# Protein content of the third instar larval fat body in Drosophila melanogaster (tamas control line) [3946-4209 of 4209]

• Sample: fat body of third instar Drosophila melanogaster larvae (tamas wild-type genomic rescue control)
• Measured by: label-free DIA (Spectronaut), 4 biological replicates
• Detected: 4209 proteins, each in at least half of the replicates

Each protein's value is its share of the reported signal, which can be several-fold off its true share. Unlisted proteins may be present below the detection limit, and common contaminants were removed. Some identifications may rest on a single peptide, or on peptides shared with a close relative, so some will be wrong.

| Gene name | Protein | Abundance (ppm) |
| --- | --- | --- |
| Nemp | Nuclear envelope integral membrane protein | 1.5 |
| alpha-Est4 | Alpha-Esterase-4 | 1.5 |
| sky | GTPase-activating protein skywalker | 1.5 |
| Hsp67Bc | Heat shock protein 67B3 | 1.5 |
| Dmel\CG13124 | GH06222p | 1.5 |
| dom | Helicase domino | 1.5 |
| Dmel\CG14646 | RE35255p | 1.5 |
| Dmel\CG1103 | LD47387p | 1.5 |
| CG12084 | Protein zer-1 homolog | 1.5 |
| Dmel\CG43402 | MIP12608p | 1.5 |
| MAGE | MAGE | 1.5 |
| abitram | Protein Abitram | 1.5 |
| zetaTry | Trypsin zeta | 1.5 |
| Ptpmeg2 | Protein tyrosine phosphatase Meg2, isoform G | 1.5 |
| Dmel\CG16995 | FI16842p1 | 1.5 |
| Alp12 | Alkaline phosphatase | 1.5 |
| puf | Ubiquitin carboxyl-terminal hydrolase puf | 1.5 |
| Mat89Ba | Nucleolar protein 6 | 1.5 |
| mad2 | Mitotic spindle assembly checkpoint protein MAD2A | 1.5 |
| TpnC25D | GEO07854p1 | 1.5 |
| sunn | Sisters unbound | 1.5 |
| Dmel\CG32147 | RE07960p | 1.4 |
| nonA-l | Protein no-on-transient A | 1.4 |
| Dmel\CG6511 | IP13783p | 1.4 |
| Vps24 | GH14561p | 1.4 |
| Dmel\CG43318 | Uncharacterized protein | 1.4 |
| Dmel\CG4041 | LD42868p | 1.4 |
| Dmel\CG7600 | Protein FAM91A1 | 1.4 |
| Dmel\CG4615 | LD03007p | 1.4 |
| Dmel\CG8478 | Uncharacterized protein, isoform D | 1.4 |
| 144701_at | RE21057p | 1.4 |
| FucTB | Alpha-(1,3)-fucosyltransferase B | 1.4 |
| rg | Neurobeachin | 1.4 |
| CG6729 | Nonsense-mediated mRNA decay factor SMG8 | 1.4 |
| CG1733 | LD47544p | 1.4 |
| cno | Canoe, isoform I | 1.4 |
| aux | Auxilin, isoform D | 1.4 |
| Dmel\CG3437 | SAC3/GANP/THP3 conserved domain-containing protein | 1.4 |
| dally | Division abnormally delayed protein | 1.4 |
| promL | Prominin-like protein | 1.4 |
| Zmynd8 | MYND-type zinc finger-containing chromatin reader Zmynd8 | 1.4 |
| MFS3 | Major facilitator superfamily transporter 3 | 1.4 |
| Nsun6 | FI01826p | 1.4 |
| fs(1)h | Homeotic protein female sterile | 1.4 |
| Dmel\CG17107 | GEO11429p1 | 1.4 |
| Dmel\CG11891 | AT27361p | 1.4 |
| Dmel\CG4612 | LD36772p | 1.4 |
| Hgd | Homogentisate 1,2-dioxygenase | 1.4 |
| Dmel\CG10435 | LD44032p | 1.4 |
| Prp5 | RNA helicase | 1.4 |
| CG5741 | Uncharacterized protein, isoform F | 1.4 |
| atilla | Protein quiver | 1.4 |
| Spn88Ea | Serine protease inhibitor 88Ea | 1.4 |
| yip3 | FI08136p | 1.4 |
| CG1961 | apyrase | 1.4 |
| Dmel\CG18518 | IP10839p | 1.4 |
| Dmel\CG7907 | 80 kDa nuclear cap-binding protein | 1.4 |
| Dmel\CG15172 | GEO10713p1 | 1.4 |
| Dmel\CG34117 | Protein FMC1 homolog | 1.4 |
| Dmel\CG33511 | CHK domain-containing protein | 1.4 |
| Pkd2 | MIP30126p | 1.4 |
| ppan | Protein Peter pan | 1.4 |
| Cpr65Ax1 | Cuticular protein 65Ax1 | 1.4 |
| omd | Integrator complex subunit 5 | 1.4 |
| Usp30 | Ubiquitin carboxyl-terminal hydrolase 30 homolog | 1.4 |
| Dmel\CG31663 | Uncharacterized protein, isoform B | 1.4 |
| Dmel\CG10903 | 18S rRNA (guanine-N(7))-methyltransferase | 1.4 |
| Dmel\CG1847 | Uncharacterized protein, isoform D | 1.4 |
| Dmel\CG34325 | MIP06432p1 | 1.4 |
| Acbp5 | Acyl-CoA binding protein 5 | 1.4 |
| Dmel\CG10748 | Malate dehydrogenase | 1.4 |
| Reg-5 | Rhythmically expressed gene 5 protein | 1.4 |
| Dmel\CG9706 | Uncharacterized protein, isoform C | 1.4 |
| Mtmr6 | Phosphatidylinositol-3-phosphate phosphatase | 1.4 |
| ssp2 | LD42058p | 1.4 |
| Dmel\CG12746 | RE23632p | 1.4 |
| Osi14 | LD24139p | 1.4 |
| Dmel\CG15611 | Uncharacterized protein, isoform A | 1.4 |
| vito | Nucleolar protein 12 | 1.4 |
| Hsp70Ab/Hsp70Aa | Major heat shock 70 kDa protein Ab | 1.4 |
| CG31367 | Uncharacterized protein, isoform C | 1.4 |
| CG17059 | COP9 signalosome complex subunit 9 homolog | 1.4 |
| Rpt3R | 26S proteasome regulatory subunit 6B | 1.4 |
| Tango10 | HL07962p | 1.4 |
| Seipin | Seipin | 1.4 |
| CG14539 | Kin of rumpel, isoform E | 1.4 |
| CT11439 | Leucine-rich repeat-containing protein 59 | 1.4 |
| hppy | Non-specific serine/threonine protein kinase | 1.4 |
| numb | Protein numb | 1.3 |
| mRpL22 | Large ribosomal subunit protein uL22m | 1.3 |
| Mad1 | FI09619p | 1.3 |
| Noc1 | Nucleolar complex protein 1 | 1.3 |
| Dmel\CG6225 | RE14195p | 1.3 |
| Ype | Protein yippee | 1.3 |
| Kaz | E3 ubiquitin-protein transferase MAEA | 1.3 |
| Dmel\CG8952 | Peptidase S1 domain-containing protein | 1.3 |
| Dmel\CG10559 | CHK domain-containing protein | 1.3 |
| dpy | Dumpy, isoform J | 1.3 |
| mtTFB1 | Dimethyladenosine transferase 1, mitochondrial | 1.3 |
| SD09067p | DUF2428 domain-containing protein | 1.3 |
| Evi5 | Ecotropic viral integration site 5 ortholog | 1.3 |
| cg3927 | KH domain-containing protein | 1.3 |
| l(2)10685 | NOL1/NOP2/Sun domain family member 4 | 1.3 |
| MICU1 | Calcium uptake protein 1 homolog, mitochondrial | 1.3 |
| Odc2 | Ornithine decarboxylase 2 | 1.3 |
| Taf9L | AT28291p | 1.3 |
| Klp59D | FI21273p1 | 1.3 |
| Coq7 | 5-demethoxyubiquinone hydroxylase, mitochondrial | 1.3 |
| vls | Protein valois | 1.3 |
| Dmel\CG7518 | Uncharacterized protein, isoform F | 1.3 |
| Noc3 | Nucleolar complex protein 3 | 1.3 |
| Dmel\CG5921 | Uncharacterized protein, isoform E | 1.3 |
| anon-15Db | Uncharacterized protein, isoform F | 1.3 |
| SecS | O-phosphoseryl-tRNA(Sec) selenium transferase | 1.3 |
| PH4alphaSG2 | Procollagen-proline 4-dioxygenase | 1.3 |
| Ntf-2r | CG10174 protein | 1.3 |
| Ank2 | Ankyrin 2, isoform U | 1.3 |
| wun | Wunen, isoform C | 1.3 |
| CG15407 | MFS domain-containing protein | 1.3 |
| Vps39 | Vacuolar protein sorting-associated protein 39 homolog | 1.3 |
| Acsx3 | Acyl-CoA synthetase X3 | 1.3 |
| Picot | Putative inorganic phosphate cotransporter | 1.3 |
| RfC4 | Replication factor C subunit 2 | 1.3 |
| Drip | Aquaporin | 1.3 |
| Dmel\CG13252 | VWFC domain-containing protein | 1.3 |
| Sarm | NAD(+) hydrolase sarm1 | 1.3 |
| Tes | Testin | 1.3 |
| Dmel\CG11030 | FI04466p | 1.3 |
| SecCl | pH-sensitive chloride channel 2 | 1.3 |
| app | Palmitoyltransferase app | 1.3 |
| Dmel\CG8837 | IP12678p | 1.3 |
| March5 | E3 ubiquitin-protein ligase MARCHF5 | 1.3 |
| sn | Protein singed | 1.3 |
| Trm7-34 | tRNA (guanosine(34)-2'-O)-methyltransferase | 1.3 |
| Ptpmeg | Tyrosine-protein phosphatase | 1.3 |
| Exo84 | Exocyst complex component 8 | 1.3 |
| lama | Putative phospholipase B-like lamina ancestor | 1.3 |
| Cpr49Af | Cuticular protein 49Af, isoform A | 1.3 |
| SWIP | WASH complex subunit 4 | 1.3 |
| Tcs5 | Non-specific serine/threonine protein kinase | 1.3 |
| Prp40 | LD24714p | 1.3 |
| Dmel\CG33333 | HDC14126 | 1.3 |
| CG5316 | Aprataxin-like protein | 1.3 |
| pain | Transient receptor potential cation channel protein painless | 1.3 |
| Fcp1 | RNA polymerase II subunit A C-terminal domain phosphatase | 1.3 |
| Pyroxd1 | Pyridine nucleotide-disulfide oxidoreductase domain-containing protein 1 | 1.3 |
| CG4743 | S-adenosylmethionine mitochondrial carrier protein homolog | 1.3 |
| Dmel\CG5111 | FI08017p | 1.3 |
| Tpc1 | Mitochondrial thiamine pyrophosphate carrier | 1.3 |
| FBgn0035318 | RE04530p | 1.3 |
| NP_649372 | Uncharacterized protein, isoform A | 1.3 |
| Dmel\CG8249 | FI02132p | 1.2 |
| Dmel\CG14195 | IP12869p | 1.2 |
| lectin-22C | Lectin-22C | 1.2 |
| Ptp4E | Protein-tyrosine-phosphatase | 1.2 |
| dSLC5A3 | LD47995p | 1.2 |
| loqs | Protein Loquacious | 1.2 |
| Sema2a | Semaphorin-2A | 1.2 |
| CYLD | Cylindromatosis, isoform B | 1.2 |
| Dmel\CG12325 | LD10780p | 1.2 |
| svp | Steroid receptor seven-up, isoforms B/C | 1.2 |
| Sf3a2 | Splicing factor 3A subunit 2 | 1.2 |
| CASK | Peripheral plasma membrane protein CASK | 1.2 |
| Zmynd10 | Zinc finger MYND domain-containing protein 10 homolog | 1.2 |
| Eip63F-1 | Calcium-binding protein E63-1 | 1.2 |
| BEAF-32 | Boundary element associated factor | 1.2 |
| Dmel\CG3735 | Uncharacterized protein, isoform A | 1.2 |
| CG15018 | LP22879p | 1.2 |
| Dmel\CG14400 | IP07785p | 1.2 |
| Jon65Aiv | Jonah 65Aiv | 1.2 |
| Blos1 | Biogenesis of lysosome-related organelles complex 1 subunit 1 | 1.2 |
| Dmel\CG13384 | Uncharacterized protein, isoform D | 1.2 |
| thoc5 | THO complex subunit 5 | 1.2 |
| Ttd14 | TRPL translocation defect protein 14 | 1.2 |
| lt | Vacuolar protein sorting-associated protein 41 homolog | 1.2 |
| Spn27A | Serine protease inhibitor 27A | 1.2 |
| Dmel\CG30187 | Uncharacterized protein, isoform F | 1.2 |
| Gat | Transporter | 1.2 |
| Pde1c | Dual specificity calcium/calmodulin-dependent 3',5'-cyclic nucleotide phosphodiesterase 1 | 1.2 |
| Dmel\CG4259 | SD22430p | 1.2 |
| HmgD | High mobility group protein D | 1.2 |
| Dmel\CG9673 | trypsin | 1.2 |
| emei | Emei | 1.1 |
| Dmel\CG1677 | FI03239p | 1.1 |
| btz | Protein CASC3 | 1.1 |
| Dmel\CG10914 | RE23670p | 1.1 |
| Dmel\CG16727 | LP02775p | 1.1 |
| Dmel\CG3808 | RRM domain-containing protein | 1.1 |
| Mekk1 | Mekk1, isoform B | 1.1 |
| lincRNA.110 | Uncharacterized protein | 1.1 |
| CG9951 | Coiled-coil domain-containing protein 22 homolog | 1.1 |
| acs | Proton-coupled amino acid transporter-like protein acs | 1.1 |
| betaNACtes4 | Transcription factor BTF3 | 1.1 |
| Plekhm1 | Pleckstrin homology and RUN domain containing M1 | 1.1 |
| Dmel\CG42497 | GEO02620p1 | 1.1 |
| Suv3 | ATP-dependent RNA helicase SUV3 homolog, mitochondrial | 1.1 |
| Sf3b5 | Splicing factor 3B subunit 5 | 1.1 |
| flw | Serine/threonine-protein phosphatase beta isoform | 1.1 |
| SelR | Methionine-R-sulfoxide reductase B1 | 1.1 |
| BcDNA:GH03108 | DnaJ homolog subfamily C member 21 | 1.1 |
| Dmel\CG31086 | Uncharacterized protein, isoform A | 1.1 |
| CG14818 | UPF0184 protein CG14818 | 1.1 |
| CHKov2 | CHK domain ov2 | 1.1 |
| vir | Protein virilizer | 1.1 |
| Dmel\CG1941 | Acyltransferase | 1.1 |
| ast | Protein asteroid | 1.1 |
| CG31687-PA | Uncharacterized protein, isoform B | 1.1 |
| Dmel\CG14932 | Uncharacterized protein, isoform B | 1.1 |
| Dmel\CG4611 | RE45108p | 1.1 |
| bdl | Protein borderless | 1.1 |
| CG11837 | Probable dimethyladenosine transferase | 1.1 |
| Cpr60D | Cuticular protein 60D, isoform A | 1 |
| Dmel\CG34310 | GEO13356p1 | 1 |
| gfzf | GST-containing FLYWCH zinc-finger protein | 1 |
| CG15644 | E3 SUMO-protein ligase NSE2 | 1 |
| slmb | Supernumerary limbs, isoform B | 1 |
| Cdc73L | FI06213p | 1 |
| Dmel\CG6357 | Cathepsin propeptide inhibitor domain-containing protein | 1 |
| Q9VA71 | FI19924p1 | 1 |
| CG10057 | LD36051p | 1 |
| Dmel\CG31809 | Uncharacterized protein, isoform B | 1 |
| Jon25Bii | Jonah 25Bii, isoform A | 1 |
| Dmel\CG6191 | Uncharacterized protein, isoform B | 0.99 |
| Dmel\CG8097 | RE16047p | 0.98 |
| SPH97 | Peptidase S1 domain-containing protein | 0.98 |
| yellow-c | Protein yellow | 0.98 |
| CG17486 | Asparagine synthetase domain-containing protein CG17486 | 0.97 |
| CT12789 | RE59221p | 0.97 |
| CG8414 | Polynucleotide 5'-hydroxyl-kinase NOL9 | 0.96 |
| Lerp | Lysosomal enzyme receptor protein, isoform E | 0.96 |
| PAN2 | PAN2-PAN3 deadenylation complex catalytic subunit PAN2 | 0.96 |
| Yp2 | Vitellogenin-2 | 0.96 |
| Cht2 | Probable chitinase 2 | 0.95 |
| Dmel\CG12237 | LP01149p | 0.95 |
| Dmel\CG5217 | AT22194p | 0.95 |
| Dmel\CG10208 | RE64534p | 0.93 |
| CG14985-RB | MIP19557p | 0.93 |
| vas | ATP-dependent RNA helicase vasa | 0.9 |
| BcDNA:LP02725 | GEO09046p1 | 0.89 |
| Cln3 | Battenin | 0.89 |
| Vps11 | Vacuolar protein sorting-associated protein 11 homolog | 0.88 |
| Dmel\CG18528 | RE57978p | 0.88 |
| Dmel\CG12499 | Nucleolar pre-ribosomal-associated protein 1 | 0.87 |
| Rab30 | Ras-related protein Rab-30 | 0.87 |
| Dmel\CG7702 | LP06937p | 0.87 |
| Dmel\CG18585 | Zinc carboxypeptidase A 1 | 0.87 |
| Nop17l | Protein kintoun | 0.87 |
| Hydr1 | Alpha/beta hydrolase 1, isoform A | 0.86 |
| Trc8 | Protein TRC8 homolog | 0.84 |
| Dcp-1 | Caspase-1 | 0.84 |
| l(3)mbn | Protein lethal(3)malignant blood neoplasm 1 | 0.83 |
| Dmel\CG10413 | Solute carrier family 12 member 9 | 0.83 |
| AAF57948 | Uncharacterized protein, isoform B | 0.83 |
| CT42567 | Putative inorganic phosphate cotransporter | 0.8 |
| hop | Tyrosine-protein kinase hopscotch | 0.79 |
| MCU | Calcium uniporter protein, mitochondrial | 0.76 |
| ash2 | Set1/Ash2 histone methyltransferase complex subunit ASH2 | 0.76 |
| Cyp4d20 | Probable cytochrome P450 4d20 | 0.73 |
| BomBc3 | Bomanin bicipital 3, isoform A | 0.73 |
| Dmel\CG5399 | GH25158p | 0.69 |
| anon-21Cb | IP13529p | 0.59 |
| Dmel\CG13315 | GEO09635p1 | 0.59 |
| Dmel\CG6937 | RRM domain-containing protein | 0.59 |
| Rpp25 | FI09323p | 0.51 |